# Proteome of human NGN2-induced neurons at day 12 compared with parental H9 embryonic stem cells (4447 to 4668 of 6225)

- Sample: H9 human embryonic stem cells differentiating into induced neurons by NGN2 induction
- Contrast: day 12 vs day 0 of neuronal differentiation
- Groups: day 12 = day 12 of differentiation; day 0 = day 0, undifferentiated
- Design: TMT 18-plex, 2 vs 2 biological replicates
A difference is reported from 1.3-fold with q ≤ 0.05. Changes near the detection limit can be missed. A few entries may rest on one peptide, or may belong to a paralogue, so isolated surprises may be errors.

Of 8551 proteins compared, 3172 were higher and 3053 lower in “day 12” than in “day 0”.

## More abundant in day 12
Gene,Protein name,Fold change,q
PPM1F,Protein phosphatase 1F,1.7x,2e-05
MEPCE,7SK snRNA methylphosphate capping enzyme,1.7x,6e-06
MAVS,Mitochondrial antiviral-signaling protein,1.7x,5e-06
UVSSA,UV-stimulated scaffold protein A,1.7x,0.0002
SLC8A1,Sodium/calcium exchanger 1,1.7x,0.0004
CTTNBP2NL,CTTNBP2 N-terminal-like protein,1.7x,4e-06
ATP6V1D,V-type proton ATPase subunit D,1.7x,1e-05
GRHPR,Glyoxylate reductase/hydroxypyruvate reductase,1.7x,7e-06
YIF1B,Protein YIF1B,1.7x,4e-05
HSPA1L,Heat shock 70 kDa protein 1-like,1.7x,4e-06
ZNF627,Zinc finger protein 627,1.7x,0.0002
GBA2,Non-lysosomal glucosylceramidase,1.7x,4e-06
UBR3,E3 ubiquitin-protein ligase UBR3,1.7x,0.0002
RSBN1,Lysine-specific demethylase 9,1.7x,7e-05
PTPRA,Receptor-type tyrosine-protein phosphatase alpha,1.7x,4e-05
GLOD4,Glyoxalase domain-containing protein 4,1.7x,1e-05
CYP51A1,Lanosterol 14-alpha demethylase,1.7x,4e-05
XXYLT1,Xyloside xylosyltransferase 1,1.7x,8e-06
NDUFA4,Cytochrome c oxidase subunit NDUFA4,1.7x,4e-06
NDUFA8,NADH dehydrogenase [ubiquinone] 1 alpha subcomplex subunit 8,1.7x,1e-05
PEA15,Astrocytic phosphoprotein PEA-15,1.7x,0.0005
PGRMC1,Membrane-associated progesterone receptor component 1,1.7x,0.0002
ZBTB37,Zinc finger and BTB domain-containing protein 37,1.7x,9e-05
LIPG,Endothelial lipase,1.7x,0.0009
NDUFA6,NADH dehydrogenase [ubiquinone] 1 alpha subcomplex subunit 6,1.7x,0.0001
MED13,Mediator of RNA polymerase II transcription subunit 13,1.7x,3e-05
GSTM4,Glutathione S-transferase Mu 4,1.7x,2e-05
GPR89B,Golgi pH regulator B,1.7x,3e-05
NXN,Nucleoredoxin,1.7x,4e-06
MAPKBP1,Mitogen-activated protein kinase-binding protein 1,1.7x,0.0006
FAM50A,Protein FAM50A,1.7x,4e-06
GNPAT,Dihydroxyacetone phosphate acyltransferase,1.7x,4e-05
ARFGEF2,Brefeldin A-inhibited guanine nucleotide-exchange protein 2,1.7x,4e-06
ASAP2,"Arf-GAP with SH3 domain, ANK repeat and PH domain-containing protein 2",1.7x,7e-05
ARHGDIA,Rho GDP-dissociation inhibitor 1,1.7x,8e-06
VPS33A,Vacuolar protein sorting-associated protein 33A,1.7x,5e-06
GNB5,Guanine nucleotide-binding protein subunit beta-5,1.7x,2e-05
PLXND1,Plexin-D1,1.7x,5e-05
CTSA,Lysosomal protective protein,1.7x,1e-05
NDUFB5,"NADH dehydrogenase [ubiquinone] 1 beta subcomplex subunit 5, mitochondrial",1.7x,5e-06
TLK2,Serine/threonine-protein kinase tousled-like 2,1.7x,0.0001
TMEM231,Transmembrane protein 231,1.7x,0.001
CNPY3,Protein canopy homolog 3,1.7x,2e-05
NMT2,Glycylpeptide N-tetradecanoyltransferase 2,1.7x,2e-05
SLC9A6,Sodium/hydrogen exchanger 6,1.7x,0.0005
PPP1R11,E3 ubiquitin-protein ligase PPP1R11,1.7x,0.0007
PRKAG2,5'-AMP-activated protein kinase subunit gamma-2,1.7x,7e-05
NIPA1,Magnesium transporter NIPA1,1.7x,0.0008
FAM53C,Protein FAM53C,1.7x,3e-05
FTO,Alpha-ketoglutarate-dependent dioxygenase FTO,1.7x,1e-05
PLXNB2,Plexin-B2,1.7x,2e-05
PCNT,Pericentrin,1.7x,1e-05
CAMKK2,Calcium/calmodulin-dependent protein kinase kinase 2,1.7x,5e-06
UBN1,Ubinuclein-1,1.7x,0.0001
TECPR2,Tectonin beta-propeller repeat-containing protein 2,1.7x,2e-05
FHL1,Four and a half LIM domains protein 1,1.7x,3e-05
EXOC1,Exocyst complex component 1,1.7x,2e-05
PPP1R7,Protein phosphatase 1 regulatory subunit 7,1.7x,7e-06
MFHAS1,Malignant fibrous histiocytoma-amplified sequence 1,1.7x,0.0002
CAMLG,Guided entry of tail-anchored proteins factor CAMLG,1.7x,0.002
HDDC2,5'-deoxynucleotidase HDDC2,1.7x,5e-06
GPAM,"Glycerol-3-phosphate acyltransferase 1, mitochondrial",1.7x,0.0003
KPNA1,Importin subunit alpha-5,1.7x,5e-06
CAPZB,F-actin-capping protein subunit beta,1.7x,5e-06
RBFOX2,RNA binding protein fox-1 homolog 2,1.7x,0.0002
SLC25A15,Mitochondrial ornithine transporter 1,1.7x,3e-05
KIF3B,Kinesin-like protein KIF3B,1.7x,1e-05
CERS6,Ceramide synthase 6,1.7x,0.0002
AGFG2,Arf-GAP domain and FG repeat-containing protein 2,1.7x,0.001
COX4I1,"Cytochrome c oxidase subunit 4 isoform 1, mitochondrial",1.7x,5e-06
UGGT1,UDP-glucose:glycoprotein glucosyltransferase 1,1.7x,7e-06
BCL2L11,Bcl-2-like protein 11,1.7x,0.0004
TMED4,Transmembrane emp24 domain-containing protein 4,1.7x,5e-05
CYLD,Ubiquitin carboxyl-terminal hydrolase CYLD,1.7x,0.0001
UBE3A,Ubiquitin-protein ligase E3A,1.7x,6e-06
LMLN,Leishmanolysin-like peptidase,1.7x,0.0001
SLC27A1,Long-chain fatty acid transport protein 1,1.7x,7e-05
RNF113A,E3 ubiquitin-protein ligase RNF113A,1.7x,0.0004
TNRC6C,Trinucleotide repeat-containing gene 6C protein,1.7x,5e-05
RAD23B,UV excision repair protein RAD23 homolog B,1.7x,5e-06
BLOC1S2,Biogenesis of lysosome-related organelles complex 1 subunit 2,1.7x,0.0004
WDR73,Integrator complex assembly factor WDR73,1.7x,6e-05
TBPL1,TATA box-binding protein-like 1,1.7x,2e-05
PYROXD1,Pyridine nucleotide-disulfide oxidoreductase domain-containing protein 1,1.7x,0.0003
FRRS1,Ferric-chelate reductase 1,1.7x,0.0006
HIRIP3,HIRA-interacting protein 3,1.7x,0.0005
NGLY1,Peptide-N(4)-(N-acetyl-beta-glucosaminyl)asparagine amidase,1.7x,1e-05
HNRNPH2,Heterogeneous nuclear ribonucleoprotein H2,1.7x,6e-06
EXOC5,Exocyst complex component 5,1.7x,5e-06
HNRNPR,Heterogeneous nuclear ribonucleoprotein R,1.7x,5e-06
SIL1,Nucleotide exchange factor SIL1,1.7x,0.0002
ENTPD4,Ectonucleoside triphosphate diphosphohydrolase 4,1.7x,0.0002
MCUR1,Mitochondrial calcium uniporter regulator 1,1.7x,7e-05
DIP2B,Disco-interacting protein 2 homolog B,1.7x,5e-06
SERPINB1,Leukocyte elastase inhibitor,1.7x,6e-06
IFNAR1,Interferon alpha/beta receptor 1,1.6x,0.001
ACOX3,Peroxisomal acyl-coenzyme A oxidase 3,1.6x,7e-06
DHTKD1,2-oxoadipate dehydrogenase complex component E1,1.6x,6e-06
PEBP1,Phosphatidylethanolamine-binding protein 1,1.6x,5e-06
CEP97,Centrosomal protein of 97 kDa,1.6x,3e-05
EIF4EBP2,Eukaryotic translation initiation factor 4E-binding protein 2,1.6x,0.008
OTULIN,Ubiquitin thioesterase otulin,1.6x,7e-06
VIPAS39,Spermatogenesis-defective protein 39 homolog,1.6x,2e-05
METTL6,tRNA N(3)-cytidine methyltransferase METTL6,1.6x,0.009
SLC39A6,Zinc transporter ZIP6,1.6x,0.003
C8orf82,UPF0598 protein C8orf82,1.6x,0.0007
RRAGA,Ras-related GTP-binding protein A,1.6x,8e-06
SARDH,"Sarcosine dehydrogenase, mitochondrial",1.6x,5e-05
CFDP1,Craniofacial development protein 1,1.6x,8e-05
HELQ,Helicase POLQ-like,1.6x,0.0004
PTPRU,Receptor-type tyrosine-protein phosphatase U,1.6x,7e-06

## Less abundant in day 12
Gene name,Name,Fold change,q
NAA40,N-alpha-acetyltransferase 40,1.6x,0.0002
RACK1,Small ribosomal subunit protein RACK1,1.6x,1e-05
NSUN2,RNA cytosine C(5)-methyltransferase NSUN2,1.6x,6e-06
XPO5,Exportin-5,1.6x,2e-05
TOR1B,Torsin-1B,1.6x,0.004
ARHGAP11A,Rho GTPase-activating protein 11A,1.6x,0.0001
MRPL51,Large ribosomal subunit protein mL51,1.6x,2e-05
CNKSR2,Connector enhancer of kinase suppressor of ras 2,1.6x,0.001
MRPL19,Large ribosomal subunit protein bL19m,1.6x,9e-06
SPRYD4,SPRY domain-containing protein 4,1.6x,1e-05
MTERF1,"Transcription termination factor 1, mitochondrial",1.6x,5e-05
TRAM1,Translocating chain-associated membrane protein 1,1.6x,7e-05
RPGRIP1L,Protein fantom,1.6x,8e-05
ANAPC1,Anaphase-promoting complex subunit 1,1.6x,7e-06
BAG4,BAG family molecular chaperone regulator 4,1.6x,8e-06
TAX1BP3,Tax1-binding protein 3,1.6x,6e-05
ATG101,Autophagy-related protein 101,1.6x,0.0002
CKMT1A,"Creatine kinase U-type, mitochondrial",1.6x,3e-05
MRPL20,Large ribosomal subunit protein bL20m,1.6x,3e-05
MRPL14,Large ribosomal subunit protein uL14m,1.6x,1e-05
SLC45A4,Solute carrier family 45 member 4,1.6x,0.0002
CLP1,Polyribonucleotide 5'-hydroxyl-kinase Clp1,1.6x,3e-05
NSMAF,Protein FAN,1.6x,2e-05
RANBP6,Ran-binding protein 6,1.6x,3e-05
RBM25,RNA-binding protein 25,1.6x,2e-05
USP19,Ubiquitin carboxyl-terminal hydrolase 19,1.6x,1e-05
FARS2,"Phenylalanine--tRNA ligase, mitochondrial",1.6x,8e-05
SNIP1,Smad nuclear-interacting protein 1,1.6x,0.001
DPH1,2-(3-amino-3-carboxypropyl)histidine synthase subunit 1,1.6x,0.0004
NEIL3,Endonuclease 8-like 3,1.6x,0.001
ALDOC,Fructose-bisphosphate aldolase C,1.6x,3e-05
MCM2,DNA replication licensing factor MCM2,1.6x,4e-05
MLF2,Myeloid leukemia factor 2,1.6x,6e-05
RBM6,RNA-binding protein 6,1.6x,2e-05
KDM6A,Lysine-specific demethylase 6A,1.6x,2e-05
MPHOSPH9,M-phase phosphoprotein 9,1.6x,0.004
SASS6,Spindle assembly abnormal protein 6 homolog,1.6x,4e-05
PHAX,Phosphorylated adapter RNA export protein,1.6x,2e-05
TANGO6,Transport and Golgi organization protein 6 homolog,1.6x,8e-06
PDCD10,Programmed cell death protein 10,1.6x,7e-05
PNMA8A,Paraneoplastic antigen-like protein 8A,1.6x,0.0008
NFATC1,"Nuclear factor of activated T-cells, cytoplasmic 1",1.6x,0.01
QARS1,Glutamine--tRNA ligase,1.6x,1e-05
UBE2K,Ubiquitin-conjugating enzyme E2 K,1.6x,2e-05
SLC16A1,Monocarboxylate transporter 1,1.6x,0.0003
TNFAIP8,Tumor necrosis factor alpha-induced protein 8,1.6x,0.0002
APIP,Methylthioribulose-1-phosphate dehydratase,1.6x,8e-06
UPF2,Regulator of nonsense transcripts 2,1.6x,0.0001
RTN4IP1,"NAD(P)H oxidoreductase RTN4IP1, mitochondrial",1.6x,6e-05
MAT2A,S-adenosylmethionine synthase isoform type-2,1.6x,5e-05
MRPL11,Large ribosomal subunit protein uL11m,1.6x,0.0001
MRPL9,Large ribosomal subunit protein bL9m,1.6x,8e-06
SMARCA5,SWI/SNF-related matrix-associated actin-dependent regulator of chromatin subfamily A member 5,1.6x,9e-06
MAP3K20,Mitogen-activated protein kinase kinase kinase 20,1.6x,1e-05
AMDHD2,N-acetylglucosamine-6-phosphate deacetylase,1.6x,0.0003
PYGL,"Glycogen phosphorylase, liver form",1.6x,0.0004
ZNF638,Zinc finger protein 638,1.6x,2e-05
STK24,Serine/threonine-protein kinase 24,1.6x,2e-05
KLHL12,Kelch-like protein 12,1.6x,0.002
RAB11FIP5,"Isoform of Q9BXF6, Rab11 family-interacting protein 5",1.6x,0.0001
NRDC,Nardilysin,1.6x,1e-05
WNK3,Serine/threonine-protein kinase WNK3,1.6x,9e-06
TRMT44,Probable tRNA (uracil-O(2)-)-methyltransferase,1.6x,0.0005
PRC1,Protein regulator of cytokinesis 1,1.6x,5e-05
DIPK1A,Divergent protein kinase domain 1A,1.6x,0.01
MYBL2,Myb-related protein B,1.6x,3e-05
TNIK,TRAF2 and NCK-interacting protein kinase,1.6x,8e-06
CDC73,Parafibromin,1.6x,2e-05
HECTD1,"Isoform of Q9ULT8, HECT-type E3 ubiquitin transferase",1.6x,1e-05
SCD,Stearoyl-CoA desaturase,1.6x,0.006
MRFAP1,MORF4 family-associated protein 1,1.6x,6e-05
TMUB1,Transmembrane and ubiquitin-like domain-containing protein 1,1.6x,2e-05
PARG,Poly(ADP-ribose) glycohydrolase,1.6x,3e-05
UTP14C,U3 small nucleolar RNA-associated protein 14 homolog C,1.6x,0.001
CWC27,Spliceosome-associated protein CWC27 homolog,1.6x,1e-05
ADAM17,Disintegrin and metalloproteinase domain-containing protein 17,1.6x,0.0001
SRA1,Steroid receptor RNA activator 1,1.6x,0.0007
BZW1,eIF5-mimic protein 2,1.6x,2e-05
AACS,Acetoacetyl-CoA synthetase,1.6x,1e-05
EXOSC7,Exosome complex component RRP42,1.6x,1e-05
P4HA1,Prolyl 4-hydroxylase subunit alpha-1,1.6x,9e-06
BRCA1,Breast cancer type 1 susceptibility protein,1.6x,0.0001
FAM222B,Protein FAM222B,1.6x,3e-05
NUDT9,"ADP-ribose pyrophosphatase, mitochondrial",1.6x,9e-06
STEEP1,STING ER exit protein,1.6x,0.0002
COQ8B,"Atypical kinase COQ8B, mitochondrial",1.6x,0.0002
WDR77,Methylosome protein WDR77,1.6x,2e-05
FBXO21,F-box only protein 21,1.6x,9e-06
LIG1,DNA ligase 1,1.6x,8e-05
UBE2A,Ubiquitin-conjugating enzyme E2 A,1.6x,0.0004
SIX5,Homeobox protein SIX5,1.6x,0.002
USP33,Ubiquitin carboxyl-terminal hydrolase 33,1.6x,0.0002
QTRT2,Queuine tRNA-ribosyltransferase accessory subunit 2,1.6x,0.0001
CCDC28A,Coiled-coil domain-containing protein 28A,1.6x,0.0001
ARMCX5,Armadillo repeat-containing X-linked protein 5,1.6x,0.0008
DMXL1,DmX-like protein 1,1.6x,1e-05
MTERF4,"Transcription termination factor 4, mitochondrial",1.6x,0.001
NFS1,Cysteine desulfurase,1.6x,4e-05
CHST11,Carbohydrate sulfotransferase 11,1.6x,0.04
KIFC1,Kinesin-like protein KIFC1,1.6x,0.002
RPS16,Small ribosomal subunit protein uS9,1.6x,1e-05
CCDC124,Coiled-coil domain-containing protein 124,1.6x,1e-05
COA7,Cytochrome c oxidase assembly factor 7,1.6x,4e-05
DDX50,ATP-dependent RNA helicase DDX50,1.6x,2e-05
ALG6,"Dolichyl pyrophosphate Man9GlcNAc2 alpha-1,3-glucosyltransferase",1.6x,0.0001
SAAL1,Protein SAAL1,1.6x,1e-05
SORT1,Sortilin,1.6x,5e-05
L3MBTL2,Lethal(3)malignant brain tumor-like protein 2,1.6x,0.0004
GPX7,Glutathione peroxidase 7,1.6x,0.003
TFAM,"Transcription factor A, mitochondrial",1.6x,2e-05
THOC6,THO complex subunit 6,1.6x,6e-05